Elfn2 (Extracellular leucine-rich repeat and fibronectin type III domain containing 2), Rattus norvegicus

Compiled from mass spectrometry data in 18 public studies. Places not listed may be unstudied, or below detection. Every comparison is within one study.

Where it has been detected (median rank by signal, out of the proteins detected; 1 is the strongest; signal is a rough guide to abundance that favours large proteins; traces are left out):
frontal cortex  no. 1500 of 6700 (1 study)
spinal cord  no. 1900 of 7100 (1 study)
brain  no. 1500 of 3900 (3 studies, 530 to 1800)
medial prefrontal cortex  no. 1700 of 4500 (1 study)
hippocampus  no. 1800 of 4800 (7 studies, 1500 to 3100)
medial amygdala  no. 2100 of 4500 (1 study)
cortical neurons  no. 2600 of 4700 (1 study)
nucleus accumbens  no. 2900 of 5900 (2 studies, 1700 to 4100)
neocortex  no. 2200 of 3300 (1 study)
cerebellum molecular layer  no. 3500 of 5100 (1 study)

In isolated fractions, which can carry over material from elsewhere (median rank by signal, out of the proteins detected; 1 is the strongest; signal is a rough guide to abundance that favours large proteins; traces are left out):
cortical neurons, cell surface  no. 96 of 830 (1 study)
frontal cortex, synaptosomes  no. 1100 of 6700 (1 study)

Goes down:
NHE6 knockout vs wild type — hippocampus of 8.5-month-old male rats — 1.3× (n=7)